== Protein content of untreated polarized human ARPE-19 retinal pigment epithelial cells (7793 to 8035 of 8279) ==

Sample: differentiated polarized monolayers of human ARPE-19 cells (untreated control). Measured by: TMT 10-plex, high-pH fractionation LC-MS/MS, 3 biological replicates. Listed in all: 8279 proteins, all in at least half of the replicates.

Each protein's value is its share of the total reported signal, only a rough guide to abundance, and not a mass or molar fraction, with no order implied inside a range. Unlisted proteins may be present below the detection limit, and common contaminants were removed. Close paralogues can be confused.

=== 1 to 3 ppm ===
Protein ABHD14A-ACY1 (ABHD14A-ACY1) [C9JMV9]; Alpha/beta hydrolase domain-containing protein 17A (ABHD17A) [Q96GS6]; Acyl-CoA dehydrogenase family member 10 (ACAD10) [Q6JQN1]; 1-aminocyclopropane-1-carboxylate synthase-like protein 1 (ACCS) [Q96QU6]; Disintegrin and metalloproteinase domain-containing protein 19 (ADAM19) [Q9H013]; Hydroxyacid-oxoacid transhydrogenase, mitochondrial (ADHFE1) [Q8IWW8]; Adiponectin receptor protein 1 (ADIPOR1) [Q96A54]; Activating molecule in BECN1-regulated autophagy protein 1 (AMBRA1) [Q9C0C7]; Ankyrin repeat domain-containing protein 46 (ANKRD46) [Q86W74]; Putative annexin A2-like protein (ANXA2P2) [A6NMY6]; DNA dC->dU-editing enzyme APOBEC-3B (APOBEC3B) [B0QYD3].
ADP-ribosylation factor-like protein 5B (ARL5B) [Q96KC2]; Cysteine protease ATG4A (ATG4A) [Q8WYN0]; Copper-transporting ATPase 2 (ATP7B) [P35670]; Bcl-2-binding component 3, isoforms 1/2 (BBC3) [Q9BXH1]; Protein PTHB1 (BBS9) [Q3SYG4]; Carotenoid-cleaving dioxygenase, mitochondrial (BCO2) [Q9BYV7]; RecQ-like DNA helicase BLM (BLM) [P54132]; BolA-like protein 1 (BOLA1) [Q9Y3E2]; BMP/retinoic acid-inducible neural-specific protein 1 (BRINP1) [O60477]; Butyrophilin subfamily 3 member A2 (BTN3A2) [P78410]; Uncharacterized protein C2orf81 (C2orf81) [E5RIT9].
Protein C3orf33 (C3orf33) [Q6P1S2]; Carnosine N-methyltransferase (CARNMT1) [Q8N4J0]; Coiled-coil domain-containing protein 149 (CCDC149) [Q6ZUS6]; Coiled-coil domain-containing protein 71 (CCDC71) [Q8IV32]; Protein Daple (CCDC88C) [Q9P219]; Cyclin-dependent kinase 11A (CDK11A) [Q9UQ88]; Cyclin-dependent kinase 20 (CDK20) [Q8IZL9]; Centromere-associated protein E (CENPE) [Q02224]; Centrosomal protein of 120 kDa (CEP120) [Q8N960]; Centrosomal protein 20 (CEP20) [Q96NB1]; Centrosomal protein of 83 kDa (CEP83) [J3KNW7].
Rab proteins geranylgeranyltransferase component A 2 (CHML) [P26374]; Carbohydrate sulfotransferase 2 (CHST2) [Q9Y4C5]; Ceroid-lipofuscinosis neuronal protein 6 (CLN6) [Q9NWW5]; Connector enhancer of kinase suppressor of ras 3 (CNKSR3) [Q6P9H4]; Metal transporter CNNM2 (CNNM2) [Q9H8M5]; CCR4-NOT transcription complex subunit 6 (CNOT6) [Q9ULM6]; Cytochrome c oxidase assembly factor 4 homolog, mitochondrial (COA4) [Q9NYJ1]; Cyclic AMP-responsive element-binding protein 3-like protein 1 (CREB3L1) [Q96BA8]; Differentially expressed in FDCP 8 homolog (DEF8) [Q6ZN54]; Decreased expression in renal and prostate cancer protein (DERPC) [P0CG12]; DET1 homolog (DET1) [Q7L5Y6].
DNA fragmentation factor subunit beta (DFFB) [O76075]; Integral membrane protein DGCR2/IDD (DGCR2) [F6SYP7]; Dehydrodolichyl diphosphate synthase complex subunit DHDDS (DHDDS) [Q86SQ9]; DnaJ homolog subfamily C member 15 (DNAJC15) [Q9Y5T4]; Probable E3 ubiquitin-protein ligase DTX3 (DTX3) [Q8N9I9]; Transcription factor E2F3 (E2F3) [O00716]; Transcription factor E4F1 (E4F1) [Q66K89]; BBSome complex member BBS5 (E9PBE3); E2F-associated phosphoprotein (EAPP) [Q56P03]; EF-hand calcium-binding domain-containing protein 7 (EFCAB7) [A8K855]; Structure-specific endonuclease subunit EME1 (EME1) [Q96AY2].
Ectonucleoside triphosphate diphosphohydrolase 6 (ENTPD6) [O75354]; Enhancer of polycomb homolog 2 (EPC2) [Q52LR7]; DNA excision repair protein ERCC-8 (ERCC8) [Q13216]; N-acetyltransferase ESCO1 (ESCO1) [Q5FWF5]; Histone-lysine N-methyltransferase EZH1 (EZH1) [Q92800]; Proteinase-activated receptor 3 (F2RL2) [O00254]; Protein FAM13A (FAM13A) [O94988]; Protein FAM222B (FAM222B) [Q8WU58]; Protein FAM234B (FAM234B) [A2RU67]; Protein FAM50B (FAM50B) [Q9Y247]; Fanconi anemia group D2 protein (FANCD2) [Q9BXW9].
Fibulin-1 (FBLN1) [P23142]; F-box/LRR-repeat protein 19 (FBXL19) [Q6PCT2]; F-box only protein 4 (FBXO4) [Q9UKT5]; Flt3-interacting zinc finger protein 1 (FIZ1) [Q96SL8]; FK506-binding protein-like (FKBPL) [Q9UIM3]; Choline/ethanolamine transporter FLVCR1 (FLVCR1) [Q9Y5Y0]; Forkhead box protein O1 (FOXO1) [Q12778]; FAD-dependent oxidoreductase domain-containing protein 2 (FOXRED2) [Q8IWF2]; FERM domain-containing protein 4B (FRMD4B) [Q9Y2L6]; Protein furry homolog (FRY) [Q5TBA9]; Glycerophosphodiester phosphodiesterase domain-containing protein 5 (GDPD5) [Q8WTR4].
Gem-associated protein 7 (GEMIN7) [Q9H840]; Glycosylated lysosomal membrane protein (GLMP) [Q8WWB7]; Glycerophosphocholine phosphodiesterase GPCPD1 (GPCPD1) [Q9NPB8]; Transcription factor IIIA (GTF3A) [B7ZBK4]; Guanylate cyclase soluble subunit beta-1 (GUCY1B1) [Q02153]; Histone H2B type 1-A (H2BC1) [Q96A08]; Cathepsin D (H7C469); Histone deacetylase 9 (HDAC9) [Q9UKV0]; Holliday junction recognition protein (HJURP) [Q8NCD3]; Heat shock 70 kDa protein 1-like (HSPA1L) [P34931]; Interferon-induced transmembrane protein 2 (IFITM2) [Q01629].
Protein turtle homolog B (IGSF9B) [Q9UPX0]; Zinc finger protein Aiolos (IKZF3) [Q9UKT9]; IQ calmodulin-binding motif-containing protein 1 (IQCB1) [Q15051]; KICSTOR complex protein ITFG2 (ITFG2) [Q969R8]; Inositol-tetrakisphosphate 1-kinase (ITPK1) [Q13572]; Protein Jumonji (JARID2) [Q92833]; Jerky protein homolog-like (JRKL) [Q9Y4A0]; Potassium voltage-gated channel subfamily KQT member 5 (KCNQ5) [Q9NR82]; BTB/POZ domain-containing protein KCTD15 (KCTD15) [Q96SI1]; BTB/POZ domain-containing protein KCTD8 (KCTD8) [Q6ZWB6]; Kinesin-like protein KIF20B (KIF20B) [Q96Q89].
Krueppel-like factor 12 (KLF12) [Q9Y4X4]; Kelch domain-containing protein 8B (KLHDC8B) [Q8IXV7]; Kelch-like protein 15 (KLHL15) [Q96M94]; Kelch-like protein 24 (KLHL24) [Q6TFL4]; Inactive histone-lysine N-methyltransferase 2E (KMT2E) [Q8IZD2]; Importin subunit alpha-6 (KPNA5) [O15131]; Serine/threonine-protein kinase LATS2 (LATS2) [Q9NRM7]; Low-density lipoprotein receptor-related protein 11 (LRP11) [Q86VZ4]; Transcription factor MafF (MAFF) [Q9ULX9]; Mitogen-activated protein kinase kinase kinase 3 (MAP3K3) [Q99759]; E3 ubiquitin-protein ligase MARCH1 (MARCH1) [D6RGC4].
Serine/threonine-protein kinase MARK1 (MARK1) [A0A087X0I6]; Microtubule-associated serine/threonine-protein kinase 3 (MAST3) [O60307]; Muscleblind-like protein 2 (MBNL2) [Q5VZF2]; MAPK regulated corepressor interacting protein 2 (MCRIP2) [Q9BUT9]; Nuclear protein MDM1 (MDM1) [Q8TC05]; Methionine aminopeptidase 1D, mitochondrial (METAP1D) [Q6UB28]; RNA-binding protein MEX3A (MEX3A) [A1L020]; Major facilitator superfamily domain-containing protein 3 (MFSD3) [Q96ES6]; Mitochondrial dynamics protein MID49 (MIEF2) [Q96C03]; Mitoguardin 2 (MIGA2) [Q7L4E1]; Protein AF-17 (MLLT6) [A0A087WW39].
Mpv17-like protein 2 (MPV17L2) [Q567V2]; N-acylethanolamine-hydrolyzing acid amidase (NAAA) [Q02083]; Neuron navigator 3 (NAV3) [Q8IVL0]; Nuclear factor of activated T-cells, cytoplasmic 2 (NFATC2) [Q13469]; Nuclear factor erythroid 2-related factor 2 (NFE2L2) [Q16236]; Uncharacterized protein NKAPD1 (NKAPD1) [Q6ZUT1]; Nucleoside diphosphate kinase (NME4) [F2Z2X0]; Mineralocorticoid receptor (NR3C2) [B0ZBF6]; Nuclear receptor-interacting protein 1 (NRIP1) [P48552]; Nucleolar and spindle-associated protein 1 (NUSAP1) [Q9BXS6]; NXPE family member 3 (NXPE3) [Q969Y0].
Protein orai-2 (ORAI2) [Q96SN7]; tRNA N6-adenosine threonylcarbamoyltransferase, mitochondrial (OSGEPL1) [Q9H4B0]; Protein-arginine deiminase type-1 (PADI1) [Q9ULC6]; Peroxisomal N(1)-acetyl-spermine/spermidine oxidase (PAOX) [Q6QHF9]; Protocadherin gamma-B5 (PCDHGB5) [Q9Y5G0]; cAMP and cAMP-inhibited cGMP 3',5'-cyclic phosphodiesterase 10A (PDE10A) [Q9Y233]; PHD finger protein 11 (PHF11) [Q9UIL8]; E3 SUMO-protein ligase PIAS3 (PIAS3) [Q9Y6X2]; E3 ubiquitin-protein ligase Praja-1 (PJA1) [Q8NG27]; Membrane-associated tyrosine- and threonine-specific cdc2-inhibitory kinase (PKMYT1) [B4DZM6]; Puratrophin-1 (PLEKHG4) [Q58EX7].
Polyisoprenoid diphosphate/phosphate phosphohydrolase PLPP6 (PLPP6) [Q8IY26]; Phospholipid transfer protein (PLTP) [P55058]; DNA polymerase delta subunit 4 (POLD4) [Q9HCU8]; DNA polymerase epsilon subunit 4 (POLE4) [Q9NR33]; DNA-directed RNA polymerase II subunit RPB11-b1 (POLR2J2) [A6NFM0]; DNA-directed RNA polymerases I, II, and III subunit RPABC4 (POLR2K) [P53803]; Protection of telomeres protein 1 (POT1) [Q9NUX5]; Pancreatic progenitor cell differentiation and proliferation factor (PPDPF) [Q9H3Y8]; Inactive tyrosine-protein kinase PRAG1 (PRAG1) [Q86YV5]; PR domain zinc finger protein 10 (PRDM10) [Q9NQV6]; cAMP-dependent protein kinase catalytic subunit PRKX (PRKX) [P51817].
PRP40 pre-mRNA processing factor 40 homolog B (Yeast), isoform CRA_a (PRPF40B) [F8VU11]; Presenilin (PSEN2) [B1AP22]; Prostate tumor-overexpressed gene 1 protein (PTOV1) [Q86YD1]; R3H domain-containing protein 2 (R3HDM2) [B5MCU0]; Rab11 family-interacting protein 3 (RAB11FIP3) [O75154]; Retroelement silencing factor 1 (RESF1) [Q9HCM1]; Reticulophagy regulator 1 (RETREG1) [Q9H6L5]; RANBP2-like and GRIP domain-containing protein 1 (RGPD1) [F8VYC4]; Rho-related GTP-binding protein RhoQ (RHOQ) [P17081]; Ribonuclease H1 (RNASEH1) [O60930]; E3 ubiquitin-protein ligase RNF130 (RNF130) [E5RI87].
RING finger protein 145 (RNF145) [Q96MT1]; GTP-binding protein RAD (RRAD) [P55042]; SEC14-like protein 3 (SEC14L3) [Q9UDX4]; Selenoprotein M (SELENOM) [Q8WWX9]; Secretion-regulating guanine nucleotide exchange factor (SERGEF) [Q9UGK8]; SH3 and PX domain-containing protein 2A (SH3PXD2A) [Q5TCZ1]; E3 ubiquitin-protein ligase SIAH1 (SIAH1) [Q8IUQ4]; SIN3-HDAC complex-associated factor (SINHCAF) [Q9NP50]; Mitochondrial glycine transporter (SLC25A38) [Q96DW6]; Solute carrier family 2, facilitated glucose transporter member 8 (SLC2A8) [Q9NY64]; GDP-fucose transporter 1 (SLC35C1) [Q96A29].
Solute carrier family 66 member 3 (SLC66A3) [Q8N755]; Sodium/hydrogen exchanger 9 (SLC9A9) [Q8IVB4]; SMC5-SMC6 complex localization factor protein 2 (SLF2) [Q8IX21]; snRNA-activating protein complex subunit 4 (SNAPC4) [Q5SXM2]; Transcription factor SOX-4 (SOX4) [Q06945]; Sphingosine kinase 1 (SPHK1) [Q9NYA1]; Spindlin-3 (SPIN3) [Q5JUX0]; Sushi repeat-containing protein SRPX (SRPX) [P78539]; Serine/arginine-rich splicing factor 8 (SRSF8) [Q9BRL6]; Single-stranded DNA-binding protein 3 (SSBP3) [Q9BWW4]; PCTP-like protein (STARD10) [A0A087WXR2].
Signal transducer and activator of transcription 5A (STAT5A) [P42229]; Transcriptional adapter 2-alpha (TADA2L) [A0A024R0Y4]; TATA box-binding protein-associated factor RNA polymerase I subunit C (TAF1C) [Q15572]; Protein broad-minded (TBC1D32) [Q96NH3]; Teneurin-2 (TENM2) [Q9NT68]; AP-4 complex accessory subunit Tepsin (TEPSIN) [Q96N21]; Thrombospondin-3 (THBS3) [P49746]; Acyl-coenzyme A thioesterase THEM4 (THEM4) [Q5T1C6]; Bax inhibitor 1 (TMBIM6) [P55061]; Transmembrane protein 120B (TMEM120B) [A0PK00]; Transmembrane protein 134 (TMEM134) [Q9H6X4].
Transmembrane protein 143 (TMEM143) [Q96AN5]; Transmembrane protein 163 (TMEM163) [Q8TC26]; Transmembrane protein 248 (TMEM248) [Q9NWD8]; Poly [ADP-ribose] polymerase tankyrase-1 (TNKS) [O95271]; Thymocyte selection-associated high mobility group box protein TOX (TOX) [O94900]; Tubulin polyglutamylase complex subunit 1 (TPGS1) [Q6ZTW0]; Tubulin polymerization-promoting protein (TPPP) [O94811]; E3 ubiquitin-protein ligase TRIM37 (TRIM37) [O94972]; tRNA (adenine(58)-N(1))-methyltransferase, mitochondrial (TRMT61B) [Q9BVS5]; Titin (TTN) [Q8WZ42]; Twinkle mtDNA helicase (TWNK) [Q96RR1].
Ubiquitin-conjugating enzyme E2 Q2 (UBE2Q2) [Q8WVN8]; Ubiquitin carboxyl-terminal hydrolase 12 (USP12) [O75317]; Ubiquitin carboxyl-terminal hydrolase 9Y (USP9Y) [O00507]; UV-stimulated scaffold protein A (UVSSA) [Q2YD98]; Actin-binding protein WASF3 (WASF3) [Q9UPY6]; WW domain binding protein 1-like (WBP1L) [Q9NX94]; Protein yippee-like 1 (YPEL1) [O60688]; Threonylcarbamoyl-AMP synthase (YRDC) [Q86U90]; YY1-associated protein 1 (YY1AP1) [Q9H869]; Zinc finger BED domain-containing protein 6 (ZBED6) [P86452]; Zinc finger and BTB domain-containing protein 24 (ZBTB24) [O43167].
Palmitoyltransferase ZDHHC21 (ZDHHC21) [Q8IVQ6]; Palmitoyltransferase ZDHHC7 (ZDHHC7) [Q9NXF8]; Zinc finger E-box-binding homeobox 2 (ZEB2) [O60315]; Zinc finger protein 121 (ZNF121) [P58317]; Zinc finger protein 131 (ZNF131) [P52739]; Zinc finger protein 136 (ZNF136) [P52737]; Zinc finger and SCAN domain-containing protein 26 (ZNF187) [A0A024RCN4]; Zinc finger protein 195 (ZNF195) [O14628]; Zinc finger protein 226 (ZNF226) [Q9NYT6]; Zinc finger protein 273 (ZNF273) [Q14593]; Zinc finger protein 276 (ZNF276) [Q8N554].
Zinc finger protein 317 (ZNF317) [Q96PQ6]; Zinc finger protein 335 (ZNF335) [Q9H4Z2]; Zinc finger protein 417 (ZNF417) [Q8TAU3]; Zinc finger protein 516 (ZNF516) [Q92618]; Zinc finger protein 562 (ZNF562) [Q6V9R5]; Zinc finger protein 563 (ZNF563) [Q8TA94]; Zinc finger protein 625 (ZNF625) [Q96I27]; Zinc finger protein 627 (ZNF627) [Q7L945]; Zinc finger protein 703 (ZNF703) [Q9H7S9]; Zinc finger protein 771 (ZNF771) [Q7L3S4]; Zinc finger protein 777 (ZNF777) [Q9ULD5].
Zinc finger and SCAN domain-containing protein 12 (ZSCAN12) [O43309].